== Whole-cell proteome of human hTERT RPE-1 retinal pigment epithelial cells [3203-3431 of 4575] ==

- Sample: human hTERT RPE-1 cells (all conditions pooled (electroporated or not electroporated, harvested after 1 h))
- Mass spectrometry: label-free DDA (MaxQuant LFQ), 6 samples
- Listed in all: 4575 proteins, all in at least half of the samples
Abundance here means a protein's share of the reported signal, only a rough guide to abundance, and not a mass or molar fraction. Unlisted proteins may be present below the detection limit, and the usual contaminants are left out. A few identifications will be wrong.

C1GALT1-specific chaperone 1 (C1GALT1C1) [Q96EU7]: 15 ppm; Zinc finger CCCH domain-containing protein 7B (ZC3H7B) [Q9UGR2]: 15 ppm; Nucleoporin NUP188 (NUP188) [Q5SRE5]: 15 ppm; Nucleus accumbens-associated protein 1 (NACC1) [Q96RE7]: 15 ppm; RNA polymerase-associated protein LEO1 (LEO1) [Q8WVC0]: 15 ppm; Proteasome subunit beta type-9 (PSMB9) [P28065]: 15 ppm; Vacuolar fusion protein CCZ1 homolog B (CCZ1B/CCZ1) [P86790]: 15 ppm; Protein-lysine 6-oxidase (LOX) [P28300]: 15 ppm; Echinoderm microtubule-associated protein-like 3 (EML3) [Q32P44]: 15 ppm; Vacuolar protein sorting-associated protein 37B (VPS37B) [Q9H9H4]: 15 ppm; Peptidyl-prolyl cis-trans isomerase FKBP11 (FKBP11) [Q9NYL4]: 15 ppm; WD repeat-containing protein 44 (WDR44) [Q5JSH3]: 15 ppm; Serine/threonine-protein kinase MRCK beta (CDC42BPB) [Q9Y5S2]: 15 ppm; DISP complex protein LRCH3 (LRCH3) [Q96II8]: 15 ppm; Plastin-1 (PLS1) [Q14651]: 15 ppm; WW domain-binding protein 4 (WBP4) [O75554]: 15 ppm; Serine--tRNA ligase, mitochondrial (SARS2) [Q9NP81]: 15 ppm; DNA mismatch repair protein Mlh1 (MLH1) [P40692]: 15 ppm; Protein kinase C iota type (PRKCI) [P41743]: 15 ppm; ATP-binding cassette sub-family F member 3 (ABCF3) [Q9NUQ8]: 15 ppm; Putative WAS protein family homolog 3 (WASH3P/WASH2P) [C4AMC7]: 15 ppm; Coiled-coil domain-containing protein 86 (CCDC86) [Q9H6F5]: 15 ppm; Tumor necrosis factor receptor superfamily member 10B (TNFRSF10B) [O14763]: 15 ppm; Proteasome activator complex subunit 4 (PSME4) [Q14997]: 15 ppm; E3 ubiquitin-protein ligase RING2 (RNF2) [Q99496]: 15 ppm; N-myc-interactor (NMI) [Q13287]: 15 ppm; Glycine cleavage system H protein, mitochondrial (GCSH) [P23434]: 15 ppm.
Mitochondrial ribonuclease P catalytic subunit (PRORP) [O15091]: 15 ppm; DDB1- and CUL4-associated factor 16 (DCAF16) [Q9NXF7]: 15 ppm; NPC intracellular cholesterol transporter 1 (NPC1) [O15118]: 15 ppm; Armadillo repeat-containing protein 10 (ARMC10) [Q8N2F6]: 15 ppm; Synaptojanin-2 (SYNJ2) [O15056]: 15 ppm; Armadillo repeat-containing protein 1 (ARMC1) [Q9NVT9]: 15 ppm; NEDD8 ultimate buster 1 (NUB1) [Q9Y5A7]: 15 ppm, detected in 5 of 6; DNA-directed RNA polymerase I subunit RPA1 (POLR1A) [O95602]: 15 ppm; LisH domain-containing protein ARMC9 (ARMC9) [Q7Z3E5]: 15 ppm; RNA-binding protein 5 (RBM5) [P52756]: 15 ppm; AMSH-like protease (STAMBPL1) [Q96FJ0]: 15 ppm; Charged multivesicular body protein 3 (CHMP3) [Q9Y3E7]: 15 ppm; Receptor expression-enhancing protein 3 (REEP3) [Q6NUK4]: 15 ppm; DNA polymerase delta subunit 3 (POLD3) [Q15054]: 15 ppm; eIF-2-alpha kinase GCN2 (EIF2AK4) [Q9P2K8]: 15 ppm; Urokinase plasminogen activator surface receptor (PLAUR) [Q03405]: 15 ppm; Small ribosomal subunit protein uS15m (MRPS15) [P82914]: 15 ppm; Protein SCAF11 (SCAF11) [Q99590]: 15 ppm; Xaa-Arg dipeptidase (PM20D2) [Q8IYS1]: 15 ppm; Uncharacterized protein KIAA2013 (KIAA2013) [Q8IYS2]: 15 ppm; Small ribosomal subunit protein uS2m (MRPS2) [Q9Y399]: 15 ppm; Striatin-4 (STRN4) [Q9NRL3]: 15 ppm; Zinc finger protein-like 1 (ZFPL1) [O95159]: 15 ppm; Striatin-interacting protein 1 (STRIP1) [Q5VSL9]: 15 ppm; Spindlin-1 (SPIN1) [Q9Y657]: 15 ppm; Ubiquitin-like protein 7 (UBL7) [Q96S82]: 15 ppm; Serine incorporator 1 (SERINC1) [Q9NRX5]: 15 ppm.
Ceramide transfer protein (CERT1) [Q9Y5P4]: 15 ppm; Protein MON2 homolog (MON2) [Q7Z3U7]: 15 ppm; Replication termination factor 2 (RTF2) [Q9BY42]: 14 ppm; Notchless protein homolog 1 (NLE1) [Q9NVX2]: 14 ppm; Cell division cycle protein 16 homolog (CDC16) [Q13042]: 14 ppm; Target of EGR1 protein 1 (TOE1) [Q96GM8]: 14 ppm; Splicing factor, arginine/serine-rich 19 (SCAF1) [Q9H7N4]: 14 ppm; Target of Myb1 membrane trafficking protein (TOM1) [O60784]: 14 ppm; tRNA (adenine(58)-N(1))-methyltransferase non-catalytic subunit TRM6 (TRMT6) [Q9UJA5]: 14 ppm; Transducin-like enhancer protein 3 (TLE3) [Q04726]: 14 ppm; Bifunctional coenzyme A synthase (COASY) [Q13057]: 14 ppm; Glutamyl-tRNA(Gln) amidotransferase subunit B, mitochondrial (GATB) [O75879]: 14 ppm; SWI/SNF-related matrix-associated actin-dependent regulator of chromatin subfamily A containing DEAD/H box 1 (SMARCAD1) [Q9H4L7]: 14 ppm; Melanophilin (MLPH) [Q9BV36]: 14 ppm; DNA repair protein XRCC4 (XRCC4) [Q13426]: 14 ppm; Matrix remodeling-associated protein 8 (MXRA8) [Q9BRK3]: 14 ppm; Ribosome quality control complex subunit TCF25 (TCF25) [Q9BQ70]: 14 ppm; Lysine-specific histone demethylase 1A (KDM1A) [O60341]: 14 ppm; Exocyst complex component 8 (EXOC8) [Q8IYI6]: 14 ppm; RING finger protein 214 (RNF214) [Q8ND24]: 14 ppm; Large ribosomal subunit protein mL41 (MRPL41) [Q8IXM3]: 14 ppm; Oxysterol-binding protein-related protein 3 (OSBPL3) [Q9H4L5]: 14 ppm; ER membrane protein complex subunit 4 (EMC4) [Q5J8M3]: 14 ppm; EARP and GARP complex-interacting protein 1 (EIPR1) [Q53HC9]: 14 ppm; Histone deacetylase complex subunit SAP30 (SAP30) [O75446]: 14 ppm, detected in 5 of 6; Cytochrome c oxidase assembly factor 7 (COA7) [Q96BR5]: 14 ppm; tRNA (adenine(58)-N(1))-methyltransferase catalytic subunit TRMT61A (TRMT61A) [Q96FX7]: 14 ppm.
SCY1-like protein 2 (SCYL2) [Q6P3W7]: 14 ppm; Dolichyl-phosphate beta-glucosyltransferase (ALG5) [Q9Y673]: 14 ppm; Folylpolyglutamate synthase, mitochondrial (FPGS) [Q05932]: 14 ppm; Dimethyladenosine transferase 2, mitochondrial (TFB2M) [Q9H5Q4]: 14 ppm; Melanoma inhibitory activity protein 2 (MIA2) [Q96PC5]: 14 ppm; Male-enhanced antigen 1 (MEA1) [Q16626]: 14 ppm; Kelch-like ECH-associated protein 1 (KEAP1) [Q14145]: 14 ppm; C-type mannose receptor 2 (MRC2) [Q9UBG0]: 14 ppm; CCR4-NOT transcription complex subunit 2 (CNOT2) [Q9NZN8]: 14 ppm; E3 ubiquitin-protein ligase NEDD4-like (NEDD4L) [Q96PU5]: 14 ppm; Lethal(2) giant larvae protein homolog 1 (LLGL1) [Q15334]: 14 ppm; Retinoic acid-induced protein 3 (GPRC5A) [Q8NFJ5]: 14 ppm; Fibronectin type III and SPRY domain-containing protein 1 (FSD1) [Q9BTV5]: 14 ppm; Kanadaptin (SLC4A1AP) [Q9BWU0]: 14 ppm; Ribosome-recycling factor, mitochondrial (MRRF) [Q96E11]: 14 ppm; Unconventional myosin-XVIIIa (MYO18A) [Q92614]: 14 ppm; Serine/threonine-protein kinase 26 (STK26) [Q9P289]: 14 ppm; Serine/threonine-protein phosphatase 2A 56 kDa regulatory subunit gamma isoform (PPP2R5C) [Q13362]: 14 ppm; Forkhead box protein C2 (FOXC2) [Q99958]: 14 ppm; LIM domain-containing protein 1 (LIMD1) [Q9UGP4]: 14 ppm; Gamma-tubulin complex component 3 (TUBGCP3) [Q96CW5]: 14 ppm; E3 ubiquitin-protein ligase RING1 (RING1) [Q06587]: 14 ppm; DNA-directed RNA polymerase I subunit RPA49 (POLR1E) [Q9GZS1]: 14 ppm; Protein AATF (AATF) [Q9NY61]: 14 ppm; Probable U3 small nucleolar RNA-associated protein 11 (UTP11) [Q9Y3A2]: 14 ppm; p53 and DNA damage-regulated protein 1 (PDRG1) [Q9NUG6]: 14 ppm; Brefeldin A-inhibited guanine nucleotide-exchange protein 1 (ARFGEF1) [Q9Y6D6]: 14 ppm.
Exosome complex component CSL4 (EXOSC1) [Q9Y3B2]: 14 ppm; Nondiscriminating glutamyl-tRNA synthetase EARS2, mitochondrial (EARS2) [Q5JPH6]: 14 ppm; Xaa-Pro dipeptidase (PEPD) [P12955]: 14 ppm; Plasma alpha-L-fucosidase (FUCA2) [Q9BTY2]: 14 ppm; Cohesin subunit SA-1 (STAG1) [Q8WVM7]: 14 ppm; Transforming growth factor beta-1-induced transcript 1 protein (TGFB1I1) [O43294]: 14 ppm; Pumilio homolog 2 (PUM2) [Q8TB72]: 14 ppm; Sulfhydryl oxidase 2 (QSOX2) [Q6ZRP7]: 14 ppm; Guanine nucleotide-exchange factor SEC12 (PREB) [Q9HCU5]: 14 ppm; Vacuolar protein sorting-associated protein 33A (VPS33A) [Q96AX1]: 14 ppm; Ras GTPase-activating protein 3 (RASA3) [Q14644]: 14 ppm; Nuclear factor 1 X-type (NFIX) [Q14938]: 14 ppm; Glutamyl-tRNA(Gln) amidotransferase subunit C, mitochondrial (GATC) [O43716]: 14 ppm, detected in 5 of 6; Nucleolar protein 14 (NOP14) [P78316]: 14 ppm; Fructose-2,6-bisphosphatase TIGAR (TIGAR) [Q9NQ88]: 14 ppm; Serine/threonine-protein phosphatase 6 regulatory ankyrin repeat subunit A (ANKRD28) [O15084]: 14 ppm; Caspase-4 (CASP4) [P49662]: 14 ppm; NBAS subunit of NRZ tethering complex (NBAS) [A2RRP1]: 14 ppm; Centromere protein X (CENPX) [A8MT69]: 14 ppm; TBC1 domain family member 22B (TBC1D22B/TBC1D22A) [Q9NU19]: 14 ppm; Dynein axonemal assembly factor 5 (DNAAF5) [Q86Y56]: 14 ppm; Translation initiation factor eIF2 assembly protein (CDC123) [O75794]: 14 ppm; Leucine-rich repeat-containing protein 20 (LRRC20) [Q8TCA0]: 14 ppm; GMP reductase 1 (GMPR) [P36959]: 14 ppm; Katanin p60 ATPase-containing subunit A-like 1 (KATNAL1) [Q9BW62]: 14 ppm; Ragulator complex protein LAMTOR2 (LAMTOR2) [Q9Y2Q5]: 14 ppm; Rho GTPase-activating protein 22 (ARHGAP22) [Q7Z5H3]: 14 ppm.
Regulator of nonsense transcripts 2 (UPF2) [Q9HAU5]: 14 ppm; SWI/SNF-related matrix-associated actin-dependent regulator of chromatin subfamily A member 1 (SMARCA1) [P28370]: 14 ppm; Tyrosine--tRNA ligase, mitochondrial (YARS2) [Q9Y2Z4]: 14 ppm; Cleavage and polyadenylation specificity factor subunit 4 (CPSF4) [O95639]: 14 ppm; Forkhead box protein K1 (FOXK1) [P85037]: 14 ppm; Fibronectin type-III domain-containing protein 3A (FNDC3A) [Q9Y2H6]: 14 ppm; Uncharacterized protein KIAA1671 (KIAA1671) [Q9BY89]: 14 ppm; Cyclin-dependent kinase 9 (CDK9) [P50750]: 14 ppm; Lipoamide acyltransferase component of branched-chain alpha-keto acid dehydrogenase complex, mitochondrial (DBT) [P11182]: 14 ppm; Endoplasmic reticulum lectin 1 (ERLEC1) [Q96DZ1]: 14 ppm; Argininosuccinate lyase (ASL) [P04424]: 14 ppm; Ephrin type-B receptor 2 (EPHB2) [P29323]: 14 ppm; Protein PRRC2A (PRRC2A) [P48634]: 14 ppm; Grancalcin (GCA) [P28676]: 14 ppm; Transmembrane and ubiquitin-like domain-containing protein 1 (TMUB1) [Q9BVT8]: 14 ppm; Cdc42 effector protein 1 (CDC42EP1) [Q00587]: 14 ppm; Phosphatidylinositol-3-phosphate phosphatase MTMR1 (MTMR1) [Q13613]: 14 ppm; High affinity cationic amino acid transporter 1 (SLC7A1) [P30825]: 14 ppm; Cullin-5 (CUL5) [Q93034]: 14 ppm; Coiled-coil domain-containing protein 90B, mitochondrial (CCDC90B) [Q9GZT6]: 14 ppm; COMM domain-containing protein 10 (COMMD10) [Q9Y6G5]: 14 ppm; Breakpoint cluster region protein (BCR) [P11274]: 14 ppm; Serine hydroxymethyltransferase, cytosolic (SHMT1) [P34896]: 14 ppm; Pre-mRNA-splicing factor ATP-dependent RNA helicase DHX16 (DHX16) [O60231]: 14 ppm; Protein ITPRID2 (ITPRID2) [P28290]: 13 ppm; Pre-mRNA-processing factor 17 (CDC40) [O60508]: 13 ppm; OTU domain-containing protein 4 (OTUD4) [Q01804]: 13 ppm.
Proteasome maturation protein (POMP) [Q9Y244]: 13 ppm; Iron-sulfur cluster assembly enzyme ISCU (ISCU) [Q9H1K1]: 13 ppm; Core histone macro-H2A.2 (MACROH2A2) [Q9P0M6]: 13 ppm, detected in 4 of 6; Lysine-specific demethylase 5C (KDM5C) [P41229]: 13 ppm; Nucleolar protein 11 (NOL11) [Q9H8H0]: 13 ppm; DNA-directed RNA polymerase II subunit RPB4 (POLR2D) [O15514]: 13 ppm; Protein FRG1 (FRG1) [Q14331]: 13 ppm; Probable ATP-dependent RNA helicase DDX28 (DDX28) [Q9NUL7]: 13 ppm; V-type proton ATPase 116 kDa subunit a 2 (ATP6V0A2) [Q9Y487]: 13 ppm; Kinetochore-associated protein 1 (KNTC1) [P50748]: 13 ppm; Coiled-coil domain-containing protein 12 (CCDC12) [Q8WUD4]: 13 ppm, detected in 4 of 6; Sacsin (SACS) [Q9NZJ4]: 13 ppm; Mitochondrial import receptor subunit TOM6 homolog (TOMM6) [Q96B49]: 13 ppm, detected in 4 of 6; Phosphorylase b kinase regulatory subunit beta (PHKB) [Q93100]: 13 ppm; Electrogenic aspartate/glutamate antiporter SLC25A13, mitochondrial (SLC25A13) [Q9UJS0]: 13 ppm; Acyl-coenzyme A diphosphatase NUDT19 (NUDT19) [A8MXV4]: 13 ppm; Glycerol-3-phosphate acyltransferase 3 (GPAT3) [Q53EU6]: 13 ppm; Zinc finger C3HC-type protein 1 (ZC3HC1) [Q86WB0]: 13 ppm; Transcription initiation factor IIB (GTF2B) [Q00403]: 13 ppm; GDP-mannose 4,6 dehydratase (GMDS) [O60547]: 13 ppm; TATA element modulatory factor (TMF1) [P82094]: 13 ppm; Ubiquitin domain-containing protein 1 (UBTD1/UBTD2) [Q9HAC8]: 13 ppm; Serine protease HTRA2, mitochondrial (HTRA2) [O43464]: 13 ppm; Transcription initiation factor IIE subunit beta (GTF2E2) [P29084]: 13 ppm; tRNA (guanine-N(7)-)-methyltransferase (METTL1) [Q9UBP6]: 13 ppm; EH domain-binding protein 1-like protein 1 (EHBP1L1) [Q8N3D4]: 13 ppm; Eukaryotic translation initiation factor 4 gamma 3 (EIF4G3) [O43432]: 13 ppm.
Wings apart-like protein homolog (WAPL) [Q7Z5K2]: 13 ppm; ATP-dependent RNA helicase DDX54 (DDX54) [Q8TDD1]: 13 ppm; Putative RNA-binding protein 15B (RBM15B) [Q8NDT2]: 13 ppm; Mth938 domain-containing protein (AAMDC) [Q9H7C9]: 13 ppm; Arfaptin-2 (ARFIP2) [P53365]: 13 ppm; AT-rich interactive domain-containing protein 1A (ARID1A) [O14497]: 13 ppm; Inner nuclear membrane protein Man1 (LEMD3) [Q9Y2U8]: 13 ppm; Interferon regulatory factor 2-binding protein 1 (IRF2BP1) [Q8IU81]: 13 ppm, detected in 5 of 6; Pro-cathepsin H (CTSH) [P09668]: 13 ppm; EKC/KEOPS complex subunit TP53RK (TP53RK) [Q96S44]: 13 ppm; Bifunctional arginine demethylase and lysyl-hydroxylase JMJD6 (JMJD6) [Q6NYC1]: 13 ppm; Solute carrier family 12 member 4 (SLC12A4) [Q9UP95]: 13 ppm; ESF1 homolog (ESF1) [Q9H501]: 13 ppm; rRNA methyltransferase 1, mitochondrial (MRM1) [Q6IN84]: 13 ppm; Inner centromere protein (INCENP) [Q9NQS7]: 13 ppm, detected in 5 of 6; YTH domain-containing protein 1 (YTHDC1) [Q96MU7]: 13 ppm, detected in 5 of 6; Ran guanine nucleotide release factor (RANGRF) [Q9HD47]: 13 ppm; TLE family member 5 (TLE5) [Q08117]: 13 ppm; RNA-binding protein 15 (RBM15) [Q96T37]: 13 ppm; Zinc finger CCCH domain-containing protein 18 (ZC3H18) [Q86VM9]: 13 ppm; Rho guanine nucleotide exchange factor 28 (ARHGEF28) [Q8N1W1]: 13 ppm; Methylcrotonoyl-CoA carboxylase beta chain, mitochondrial (MCCC2) [Q9HCC0]: 13 ppm; DIS3-like exonuclease 2 (DIS3L2) [Q8IYB7]: 13 ppm; Mitochondrial carrier homolog 1 (MTCH1) [Q9NZJ7]: 13 ppm, detected in 5 of 6; Protein MAK16 homolog (MAK16) [Q9BXY0]: 13 ppm; SNARE-associated protein Snapin (SNAPIN) [O95295]: 13 ppm; 72 kDa type IV collagenase (MMP2) [P08253]: 13 ppm.
RalBP1-associated Eps domain-containing protein 1 (REPS1) [Q96D71]: 13 ppm; Calcium uptake protein 1, mitochondrial (MICU1) [Q9BPX6]: 13 ppm, detected in 4 of 6; Zinc finger protein ubi-d4 (DPF2) [Q92785]: 13 ppm; Serine/threonine-protein phosphatase 1 regulatory subunit 10 (PPP1R10) [Q96QC0]: 13 ppm; Alpha-N-acetylgalactosaminidase (NAGA) [P17050]: 13 ppm; ADP-ribosylation factor-binding protein GGA3 (GGA3) [Q9NZ52]: 13 ppm; Hedgehog-interacting protein (HHIP) [Q96QV1]: 13 ppm; Gasdermin-D (GSDMD) [P57764]: 13 ppm; Serine protease 23 (PRSS23) [O95084]: 13 ppm; Suppressor of SWI4 1 homolog (PPAN) [Q9NQ55]: 13 ppm, detected in 5 of 6; Vacuolar protein sorting-associated protein 37A (VPS37A) [Q8NEZ2]: 13 ppm; Heat shock factor protein 1 (HSF1) [Q00613]: 13 ppm; THO complex subunit 2 (THOC2) [Q8NI27]: 13 ppm.